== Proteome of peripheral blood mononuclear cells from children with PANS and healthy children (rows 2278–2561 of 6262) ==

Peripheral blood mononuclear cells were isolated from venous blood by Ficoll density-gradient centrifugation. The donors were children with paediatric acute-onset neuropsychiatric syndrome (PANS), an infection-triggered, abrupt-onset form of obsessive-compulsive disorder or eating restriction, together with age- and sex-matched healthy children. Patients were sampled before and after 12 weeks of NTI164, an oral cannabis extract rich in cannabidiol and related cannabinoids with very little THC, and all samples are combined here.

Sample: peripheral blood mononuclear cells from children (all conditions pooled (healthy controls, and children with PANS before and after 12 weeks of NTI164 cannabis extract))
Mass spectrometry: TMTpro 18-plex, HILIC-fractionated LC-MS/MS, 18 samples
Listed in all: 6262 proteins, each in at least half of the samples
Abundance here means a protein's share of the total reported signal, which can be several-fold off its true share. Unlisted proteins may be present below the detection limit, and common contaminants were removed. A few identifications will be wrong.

TGF-beta-activated kinase 1 and MAP3K7-binding protein 1 (TAB1) [Q15750]: 110 ppm; DNA repair protein complementing XP-C cells (XPC) [Q01831]: 110 ppm; Matrix metalloproteinase-9 (MMP9) [P14780]: 110 ppm; NADH dehydrogenase [ubiquinone] 1 alpha subcomplex subunit 12 (NDUFA12) [Q9UI09]: 110 ppm; Plasminogen activator inhibitor 2 (SERPINB2) [P05120]: 110 ppm; Regulator of microtubule dynamics protein 1 (RMDN1) [Q96DB5]: 110 ppm; Ras-related protein Rab-22A (RAB22A) [Q9UL26]: 110 ppm; Casein kinase II subunit alpha' (CSNK2A2) [P19784]: 110 ppm; ATP synthase F(1) complex subunit delta, mitochondrial (ATP5F1D) [P30049]: 110 ppm; Myristoylated alanine-rich C-kinase substrate (MARCKS) [P29966]: 110 ppm; Coatomer subunit epsilon (COPE) [O14579]: 110 ppm; Ethanolamine-phosphate cytidylyltransferase (PCYT2) [Q99447]: 110 ppm; Charged multivesicular body protein 5 (CHMP5) [Q9NZZ3]: 110 ppm; Protein DDI1 homolog 2 (DDI2) [Q5TDH0]: 110 ppm; Raftlin (RFTN1) [Q14699]: 110 ppm; Calpain-7 (CAPN7) [Q9Y6W3]: 110 ppm; Actin-histidine N-methyltransferase (SETD3) [Q86TU7]: 110 ppm; U6 snRNA-associated Sm-like protein LSm8 (LSM8) [O95777]: 110 ppm; Jupiter microtubule associated homolog 1 (JPT1) [Q9UK76]: 110 ppm.
Protein RER1 (RER1) [O15258]: 110 ppm; Vacuolar protein sorting-associated protein 45 (VPS45) [Q9NRW7]: 110 ppm; Coiled-coil and C2 domain-containing protein 1A (CC2D1A) [Q6P1N0]: 110 ppm; Ubiquitin carboxyl-terminal hydrolase isozyme L3 (UCHL3) [P15374]: 110 ppm; 5'-nucleotidase domain-containing protein 1 (NT5DC1) [Q5TFE4]: 110 ppm; Armadillo repeat-containing protein 8 (ARMC8) [Q8IUR7]: 110 ppm; GRB2-related adapter protein (GRAP) [Q13588]: 110 ppm; Pyruvate dehydrogenase E1 component subunit beta, mitochondrial (PDHB) [P11177]: 110 ppm; Tectonin beta-propeller repeat-containing protein 1 (TECPR1) [Q7Z6L1]: 110 ppm; Haloacid dehalogenase-like hydrolase domain-containing protein 2 (HDHD2) [Q9H0R4]: 110 ppm; KH domain-containing RNA-binding protein QKI (QKI) [Q96PU8]: 110 ppm; NADH dehydrogenase [ubiquinone] iron-sulfur protein 7, mitochondrial (NDUFS7) [O75251]: 110 ppm; Tyrosine-protein kinase JAK1 (JAK1) [P23458]: 110 ppm; Polypeptide N-acetylgalactosaminyltransferase 1 (GALNT1) [Q10472]: 110 ppm; V-type proton ATPase 116 kDa subunit a 3 (TCIRG1) [Q13488]: 110 ppm; Sorcin (SRI) [P30626]: 110 ppm; Bisphosphoglycerate mutase (BPGM) [P07738]: 110 ppm; Inorganic pyrophosphatase 2, mitochondrial (PPA2) [Q9H2U2]: 110 ppm; Cell growth-regulating nucleolar protein (LYAR) [Q9NX58]: 110 ppm.
Mannosyl-oligosaccharide 1,2-alpha-mannosidase IA (MAN1A1) [P33908]: 110 ppm; Endoplasmic reticulum junction formation protein lunapark (LNPK) [Q9C0E8]: 110 ppm; Nucleoporin SEH1 (SEH1L) [Q96EE3]: 110 ppm; Kynurenine--oxoglutarate transaminase 3 (KYAT3) [Q6YP21]: 110 ppm; FAS-associated factor 2 (FAF2) [Q96CS3]: 110 ppm; Density-regulated protein (DENR) [O43583]: 110 ppm; Nuclear RNA export factor 1 (NXF1) [Q9UBU9]: 110 ppm; Toll-like receptor 2 (TLR2) [O60603]: 110 ppm; NLR family member X1 (NLRX1) [Q86UT6]: 110 ppm; ETS-related transcription factor Elf-1 (ELF1) [P32519]: 110 ppm; Immunoglobulin heavy constant gamma 2 (IGHG2) [P01859]: 110 ppm; Nuclear receptor-binding protein (NRBP1) [Q9UHY1]: 110 ppm; Endoplasmic reticulum-Golgi intermediate compartment protein 1 (ERGIC1) [Q969X5]: 110 ppm; D-3-phosphoglycerate dehydrogenase (PHGDH) [O43175]: 110 ppm; Membrane-bound glycerophospholipid O-acyltransferase 2 (MBOAT2) [Q6ZWT7]: 110 ppm; Short-chain specific acyl-CoA dehydrogenase, mitochondrial (ACADS) [P16219]: 110 ppm; Stathmin (STMN1) [P16949]: 110 ppm; H/ACA ribonucleoprotein complex subunit 1 (GAR1) [Q9NY12]: 110 ppm; Glutathione S-transferase Mu 3 (GSTM3) [P21266]: 110 ppm.
Acidic fibroblast growth factor intracellular-binding protein (FIBP) [O43427]: 110 ppm; A-kinase anchor protein 8-like (AKAP8L) [Q9ULX6]: 110 ppm; Conserved oligomeric Golgi complex subunit 3 (COG3) [Q96JB2]: 110 ppm; Ras GTPase-activating protein-binding protein 2 (G3BP2) [Q9UN86]: 110 ppm; Cleavage and polyadenylation specificity factor subunit 7 (CPSF7) [Q8N684]: 110 ppm; RNA-binding protein 26 (RBM26) [Q5T8P6]: 110 ppm; Mechanosensitive cation channel TMEM63A (TMEM63A) [O94886]: 110 ppm; Ras-related protein Rab-5B (RAB5B) [P61020]: 110 ppm; Vacuolar protein sorting-associated protein 41 homolog (VPS41) [P49754]: 110 ppm; Cytochrome b-c1 complex subunit 1, mitochondrial (UQCRC1) [P31930]: 110 ppm; Small ribosomal subunit protein eS21 (RPS21) [P63220]: 110 ppm; ATP-binding cassette sub-family D member 3 (ABCD3) [P28288]: 110 ppm; COP9 signalosome complex subunit 7b (COPS7B) [Q9H9Q2]: 100 ppm; ADP-ribosylation factor-binding protein GGA3 (GGA3) [Q9NZ52]: 100 ppm; Pre-mRNA-splicing regulator WTAP (WTAP) [Q15007]: 100 ppm; Mast cell-expressed membrane protein 1 (MCEMP1) [Q8IX19]: 100 ppm; Chloride channel CLIC-like protein 1 (CLCC1) [Q96S66]: 100 ppm; Small ubiquitin-related modifier 2 (SUMO2) [P61956]: 100 ppm; Uncharacterized protein C1orf198 (C1orf198) [Q9H425]: 100 ppm.
Nuclear cap-binding protein subunit 2 (NCBP2) [P52298]: 100 ppm; Zinc finger CCCH domain-containing protein 11A (ZC3H11A) [O75152]: 100 ppm; Catechol O-methyltransferase (COMT) [P21964]: 100 ppm; Prostaglandin E synthase 2 (PTGES2) [Q9H7Z7]: 100 ppm; Pre-mRNA-splicing factor ATP-dependent RNA helicase PRP16 (DHX38) [Q92620]: 100 ppm; Spliceosome-associated protein CWC27 homolog (CWC27) [Q6UX04]: 100 ppm; BCL2 interacting protein 2 (BNIP2) [H7C096]: 100 ppm; E3 ubiquitin-protein ligase DTX3L (DTX3L) [Q8TDB6]: 100 ppm; 3-hydroxyisobutyrate dehydrogenase, mitochondrial (HIBADH) [P31937]: 100 ppm; Testis-expressed protein 264 (TEX264) [Q9Y6I9]: 100 ppm; Antithrombin-III (SERPINC1) [P01008]: 100 ppm; Breakpoint cluster region protein (BCR) [P11274]: 100 ppm; 5-hydroxymethyl-dUMP N-hydrolase (DNPH1) [O43598]: 100 ppm; Exocyst complex component 1 (EXOC1) [Q9NV70]: 100 ppm; Transmembrane emp24 domain-containing protein 4 (TMED4) [Q7Z7H5]: 100 ppm; Lysosomal Pro-X carboxypeptidase (PRCP) [P42785]: 100 ppm; Large ribosomal subunit protein eL19 (RPL19) [P84098]: 100 ppm; Inhibitor of nuclear factor kappa-B kinase subunit alpha (CHUK) [O15111]: 100 ppm; Inter-alpha-trypsin inhibitor heavy chain H1 (ITIH1) [P19827]: 100 ppm.
Neutral cholesterol ester hydrolase 1 (NCEH1) [Q6PIU2]: 100 ppm; Probable cysteine--tRNA ligase, mitochondrial (CARS2) [Q9HA77]: 100 ppm; NAD-dependent protein deacetylase sirtuin-2 (SIRT2) [Q8IXJ6]: 100 ppm; Mediator of RNA polymerase II transcription subunit 17 (MED17) [Q9NVC6]: 100 ppm; DNA replication licensing factor MCM4 (MCM4) [P33991]: 100 ppm; Tubulin--tyrosine ligase-like protein 12 (TTLL12) [Q14166]: 100 ppm; Chromodomain-helicase-DNA-binding protein 2 (CHD2) [O14647]: 100 ppm; Striatin-interacting protein 1 (STRIP1) [Q5VSL9]: 100 ppm; Histone-arginine methyltransferase CARM1 (CARM1) [Q86X55]: 100 ppm; SWI/SNF-related matrix-associated actin-dependent regulator of chromatin subfamily A member 4 (SMARCA4) [P51532]: 100 ppm; Large ribosomal subunit protein eL21 (RPL21) [P46778]: 100 ppm; Receptor-type tyrosine-protein phosphatase alpha (PTPRA) [P18433]: 100 ppm; DNA replication licensing factor MCM2 (MCM2) [P49736]: 100 ppm; Ribonuclease T2 (RNASET2) [O00584]: 100 ppm; Conserved oligomeric Golgi complex subunit 1 (COG1) [Q8WTW3]: 100 ppm; N-alpha-acetyltransferase 50 (NAA50) [Q9GZZ1]: 100 ppm; Nucleolar complex protein 2 homolog (NOC2L) [Q9Y3T9]: 100 ppm; Gamma-aminobutyric acid receptor-associated protein (GABARAP/GABARAPL1) [O95166]: 100 ppm; Splicing factor 3B subunit 6 (SF3B6) [Q9Y3B4]: 100 ppm.
Voltage-gated potassium channel subunit beta-2 (KCNAB2) [Q13303]: 100 ppm; Ubiquitin-conjugating enzyme E2 Q1 (UBE2Q1) [Q7Z7E8]: 100 ppm; Pre-mRNA-splicing factor SYF1 (XAB2) [Q9HCS7]: 100 ppm; Protein transport protein Sec23B (SEC23B) [Q15437]: 100 ppm; Armadillo repeat-containing X-linked protein 3 (ARMCX3) [Q9UH62]: 100 ppm; Sorting nexin-4 (SNX4) [O95219]: 100 ppm; cAMP-dependent protein kinase catalytic subunit alpha (PRKACA) [P17612]: 100 ppm; Dematin (DMTN) [Q08495]: 100 ppm; Monocarboxylate transporter 4 (SLC16A3) [O15427]: 100 ppm; GRB10-interacting GYF protein 2 (GIGYF2) [Q6Y7W6]: 100 ppm; Cyclin-dependent kinase inhibitor 1B (CDKN1B) [P46527]: 100 ppm; Ribosome biogenesis protein BOP1 (BOP1) [Q14137]: 100 ppm; Proteasome subunit beta type-9 (PSMB9) [P28065]: 100 ppm; NAD kinase 2, mitochondrial (NADK2) [Q4G0N4]: 100 ppm; Coiled-coil domain-containing protein 91 (CCDC91) [Q7Z6B0]: 100 ppm; Lymphocyte antigen 75 (LY75) [O60449]: 100 ppm; CGG triplet repeat-binding protein 1 (CGGBP1) [Q9UFW8]: 100 ppm; F-actin-uncapping protein LRRC16A (CARMIL1) [Q5VZK9]: 100 ppm; Torsin-1A-interacting protein 2 (TOR1AIP2) [Q8NFQ8]: 100 ppm.
Protein SEC13 homolog (SEC13) [P55735]: 100 ppm; Ras-related protein Rab-1A (RAB1A) [P62820]: 100 ppm; Replication termination factor 2 (RTF2) [Q9BY42]: 100 ppm; TBC1 domain family member 23 (TBC1D23) [Q9NUY8]: 100 ppm; Peroxisomal membrane protein PEX14 (PEX14) [O75381]: 100 ppm; Beta-galactosidase (GLB1) [P16278]: 100 ppm; Protein farnesyltransferase/geranylgeranyltransferase type-1 subunit alpha (FNTA) [P49354]: 100 ppm; Vacuolar fusion protein CCZ1 homolog B (CCZ1B/CCZ1) [P86790]: 100 ppm; Splicing factor 45 (RBM17) [Q96I25]: 100 ppm; Atlastin-1 (ATL1) [Q8WXF7]: 100 ppm; Protein-arginine deiminase type-2 (PADI2) [Q9Y2J8]: 100 ppm; Dehydrogenase/reductase SDR family member 4 (DHRS4) [Q9BTZ2]: 100 ppm; Ras-related protein Rab-44 (RAB44) [Q7Z6P3]: 99 ppm; 5'(3')-deoxyribonucleotidase, cytosolic type (NT5C) [Q8TCD5]: 99 ppm; Iron-sulfur clusters transporter ABCB7, mitochondrial (ABCB7) [O75027]: 99 ppm; MOB kinase activator 3A (MOB3A) [Q96BX8]: 99 ppm; FYVE, RhoGEF and PH domain-containing protein 4 (FGD4) [Q96M96]: 99 ppm; UMP-CMP kinase (CMPK1) [P30085]: 99 ppm; NADH dehydrogenase [ubiquinone] iron-sulfur protein 8, mitochondrial (NDUFS8) [O00217]: 99 ppm.
5'-3' exonuclease PLD3 (PLD3) [Q8IV08]: 99 ppm; MYG1 exonuclease (MYG1) [Q9HB07]: 99 ppm; Alpha-1,3-mannosyl-glycoprotein 2-beta-N-acetylglucosaminyltransferase (MGAT1) [P26572]: 99 ppm; Peptidyl-prolyl cis-trans isomerase-like 1 (PPIL1) [Q9Y3C6]: 99 ppm; Serine palmitoyltransferase 1 (SPTLC1) [O15269]: 99 ppm; Small acidic protein (SMAP) [O00193]: 99 ppm; WD repeat-containing protein 26 (WDR26) [Q9H7D7]: 99 ppm; T-cell surface glycoprotein CD3 epsilon chain (CD3E) [P07766]: 99 ppm; Porphobilinogen deaminase (HMBS) [P08397]: 99 ppm; DNA-binding protein SATB1 (SATB1) [Q01826]: 99 ppm; Lanosterol synthase (LSS) [P48449]: 99 ppm; Saccharopine dehydrogenase-like oxidoreductase (SCCPDH) [Q8NBX0]: 99 ppm; Signal recognition particle 9 kDa protein (SRP9) [P49458]: 98 ppm; V-type proton ATPase subunit d 1 (ATP6V0D1) [P61421]: 98 ppm; Transmembrane 9 superfamily member 4 (TM9SF4) [Q92544]: 98 ppm; Lysophospholipase-like protein 1 (LYPLAL1) [Q5VWZ2]: 98 ppm; Serine/threonine-protein kinase D2 (PRKD2) [Q9BZL6]: 98 ppm; Serine/threonine-protein phosphatase PGAM5, mitochondrial (PGAM5) [Q96HS1]: 98 ppm; D-dopachrome decarboxylase (DDT/DDTL) [P30046]: 98 ppm.
D-glutamate cyclase, mitochondrial (DGLUCY) [Q7Z3D6]: 98 ppm; Transmembrane protein 263 (TMEM263) [Q8WUH6]: 98 ppm; Carbonic anhydrase 13 (CA13) [Q8N1Q1]: 98 ppm; Cysteine-rich protein 1 (CRIP1) [P50238]: 98 ppm; Protein-glutamine gamma-glutamyltransferase 2 (TGM2) [P21980]: 98 ppm; Pleckstrin homology domain-containing family A member 2 (PLEKHA2) [Q9HB19]: 98 ppm; Small ribosomal subunit protein eS26 (RPS26/RPS26P11) [P62854]: 98 ppm; Regulator of G-protein signaling 14 (RGS14) [O43566]: 98 ppm; Pre-rRNA-processing protein TSR1 homolog (TSR1) [Q2NL82]: 98 ppm; DENN domain-containing protein 1C (DENND1C) [Q8IV53]: 98 ppm; Centromere protein C (CENPC) [Q03188]: 98 ppm; Death-associated protein 1 (DAP) [P51397]: 98 ppm; RNA polymerase II-associated factor 1 homolog (PAF1) [Q8N7H5]: 98 ppm; Protein mono-ADP-ribosyltransferase PARP9 (PARP9) [Q8IXQ6]: 97 ppm; Phosphatidylinositol 3-kinase catalytic subunit type 3 (PIK3C3) [Q8NEB9]: 97 ppm; Very-long-chain (3R)-3-hydroxyacyl-CoA dehydratase 3 (HACD3) [Q9P035]: 97 ppm; Hepatoma-derived growth factor-related protein 3 (HDGFL3) [Q9Y3E1]: 97 ppm; Nuclear pore glycoprotein p62 (NUP62) [P37198]: 97 ppm; Signal transducer and activator of transcription 2 (STAT2) [P52630]: 97 ppm.
Calcineurin B homologous protein 1 (CHP1) [Q99653]: 97 ppm; Protein ITPRID2 (ITPRID2) [P28290]: 97 ppm; Gamma-aminobutyric acid receptor-associated protein-like 2 (GABARAPL2) [P60520]: 97 ppm; Testis-expressed protein 10 (TEX10) [Q9NXF1]: 97 ppm; Guanine nucleotide-binding protein-like 1 (GNL1) [P36915]: 97 ppm; Extracellular matrix protein 1 (ECM1) [Q16610]: 97 ppm; Protein argonaute (AGO1) [Q5TA58]: 97 ppm; N-acetyltaurine hydrolase (PTER) [Q96BW5]: 96 ppm; Replication factor C subunit 2 (RFC2) [P35250]: 96 ppm; Selenocysteine lyase (SCLY) [Q96I15]: 96 ppm; E3 ubiquitin-protein ligase TRIM22 (TRIM22) [Q8IYM9]: 96 ppm; Intercellular adhesion molecule 3 (ICAM3) [P32942]: 96 ppm; Nuclear factor of activated T-cells, cytoplasmic 2 (NFATC2) [Q13469]: 96 ppm; CTP synthase 2 (CTPS2) [Q9NRF8]: 96 ppm; Complement factor H (CFH) [P08603]: 96 ppm; ATP-binding cassette sub-family F member 3 (ABCF3) [Q9NUQ8]: 96 ppm; Histidine-rich glycoprotein (HRG) [P04196]: 96 ppm; Ubiquitin carboxyl-terminal hydrolase 48 (USP48) [Q86UV5]: 96 ppm; Ragulator complex protein LAMTOR3 (LAMTOR3) [Q9UHA4]: 96 ppm.
Electrogenic aspartate/glutamate antiporter SLC25A13, mitochondrial (SLC25A13) [Q9UJS0]: 96 ppm; Nuclear cap-binding protein subunit 3 (NCBP3) [Q53F19]: 96 ppm; Phosphatidylinositol-3,5-bisphosphate 3-phosphatase MTMR2 (MTMR2) [Q13614]: 96 ppm; Putative heat shock protein HSP 90-alpha A4 (HSP90AA4P) [Q58FG1]: 96 ppm; Rab GTPase-activating protein 1-like (RABGAP1L) [Q5R372]: 96 ppm; ADP-ribosyl cyclase/cyclic ADP-ribose hydrolase 2 (BST1) [Q10588]: 96 ppm; Tumor necrosis factor alpha-induced protein 2 (TNFAIP2) [Q03169]: 96 ppm; Golgi-associated PDZ and coiled-coil motif-containing protein (GOPC) [Q9HD26]: 96 ppm; Proteasome subunit beta type-4 (PSMB4) [P28070]: 96 ppm; Thiol S-methyltransferase TMT1A (TMT1A) [Q9H8H3]: 96 ppm; HCLS1-binding protein 3 (HS1BP3) [Q53T59]: 96 ppm; Tubulin-specific chaperone E (TBCE) [Q15813]: 96 ppm; Glutathione S-transferase Mu 1 (GSTM1/GSTM4) [P09488]: 96 ppm; Golgin subfamily A member 5 (GOLGA5) [Q8TBA6]: 95 ppm; ATP-dependent RNA helicase DDX3Y (DDX3Y) [O15523]: 95 ppm; Mitogen-activated protein kinase kinase kinase 7 (MAP3K7) [O43318]: 95 ppm; ADP-ribosylhydrolase ARH3 (ADPRS) [Q9NX46]: 95 ppm; Destrin (DSTN) [P60981]: 95 ppm; Homeobox protein cut-like 1 (CUX1) [P39880]: 95 ppm.
Mitochondrial antiviral-signaling protein (MAVS) [Q7Z434]: 95 ppm; Translation initiation factor eIF2B subunit delta (EIF2B4) [Q9UI10]: 95 ppm; Sterile alpha motif domain-containing protein 9-like (SAMD9L) [Q8IVG5]: 95 ppm; Thioredoxin-interacting protein (TXNIP) [Q9H3M7]: 95 ppm; Membrane cofactor protein (CD46) [P15529]: 95 ppm; P-selectin (SELP) [P16109]: 95 ppm; Unconventional myosin-Ie (MYO1E) [Q12965]: 95 ppm; HEAT repeat-containing protein 5B (HEATR5B) [Q9P2D3]: 95 ppm; Protein Daple (CCDC88C) [Q9P219]: 95 ppm; E3 ubiquitin-protein ligase Itchy homolog (ITCH) [Q96J02]: 95 ppm; Band 4.1-like protein 3 (EPB41L3) [Q9Y2J2]: 95 ppm; Proteasome subunit beta type-7 (PSMB7) [Q99436]: 94 ppm; Beta-adducin (ADD2) [P35612]: 94 ppm; GDH/6PGL endoplasmic bifunctional protein (H6PD) [O95479]: 94 ppm; Apolipoprotein C-I (APOC1) [P02654]: 94 ppm; Mitogen-activated protein kinase 3 (MAPK3) [P27361]: 94 ppm; T-cell surface antigen CD2 (CD2) [P06729]: 94 ppm; Cathepsin W (CTSW) [P56202]: 94 ppm; Syntaxin-12 (STX12) [Q86Y82]: 94 ppm.
U2 small nuclear ribonucleoprotein B'' (SNRPB2) [P08579]: 94 ppm; PH-interacting protein (PHIP) [Q8WWQ0]: 94 ppm; AP-3 complex subunit sigma-1 (AP3S1) [Q92572]: 94 ppm; tRNA methyltransferase 10 homolog C (TRMT10C) [Q7L0Y3]: 94 ppm; Vacuolar protein sorting-associated protein 16 homolog (VPS16) [Q9H269]: 94 ppm; ATP-dependent RNA helicase DHX30 (DHX30) [Q7L2E3]: 94 ppm; Nucleolar protein 14 (NOP14) [P78316]: 94 ppm; Regulator of G-protein signaling 6 (RGS6) [P49758]: 94 ppm; Acylphosphatase-1 (ACYP1) [P07311]: 94 ppm; Structural maintenance of chromosomes protein 2 (SMC2) [O95347]: 94 ppm; MKI67 FHA domain-interacting nucleolar phosphoprotein (NIFK) [Q9BYG3]: 94 ppm; Dystroglycan 1 (DAG1) [Q14118]: 93 ppm; Serine/threonine-protein kinase 3 (STK3) [Q13188]: 93 ppm; Membrane-associated phosphatidylinositol transfer protein 2 (PITPNM2) [Q9BZ72]: 93 ppm; Acyl-coenzyme A thioesterase 13 (ACOT13) [Q9NPJ3]: 93 ppm; Transcriptional regulator protein Pur-beta (PURB) [Q96QR8]: 93 ppm; Phosphatidylinositol 4-phosphate 5-kinase type-1 gamma (PIP5K1C) [O60331]: 93 ppm; ATP-dependent DNA/RNA helicase DHX36 (DHX36) [Q9H2U1]: 93 ppm; Formin-binding protein 1-like (FNBP1L) [Q5T0N5]: 93 ppm.
26S proteasome non-ATPase regulatory subunit 10 (PSMD10) [O75832]: 93 ppm; Barrier-to-autointegration factor (BANF1) [O75531]: 93 ppm; Large ribosomal subunit protein mL46 (MRPL46) [Q9H2W6]: 93 ppm; RNA-binding protein Musashi homolog 2 (MSI2) [Q96DH6]: 93 ppm; Epiplakin (EPPK1) [P58107]: 93 ppm; Protein FAM177A1 (FAM177A1) [Q8N128]: 92 ppm; Mitogen-activated protein kinase kinase kinase kinase 2 (MAP4K2) [Q12851]: 92 ppm; B-cell receptor-associated protein 29 (BCAP29) [Q9UHQ4]: 92 ppm; Translin-associated protein X (TSNAX) [Q99598]: 92 ppm; Cyclic AMP-dependent transcription factor ATF-1 (ATF1) [P18846]: 92 ppm; Neudesin (NENF) [Q9UMX5]: 92 ppm; Ubiquitin conjugation factor E4 A (UBE4A) [Q14139]: 92 ppm; Trafficking protein particle complex subunit 3 (TRAPPC3) [O43617]: 92 ppm; Histone H2A type 2-B (H2AC21) [Q8IUE6]: 92 ppm; Golgi phosphoprotein 3 (GOLPH3) [Q9H4A6]: 92 ppm; Uncharacterized protein CXorf38 (CXorf38) [Q8TB03]: 92 ppm; Splicing factor U2AF 35 kDa subunit (U2AF1) [Q01081]: 92 ppm; Single-stranded DNA-binding protein, mitochondrial (SSBP1) [Q04837]: 92 ppm.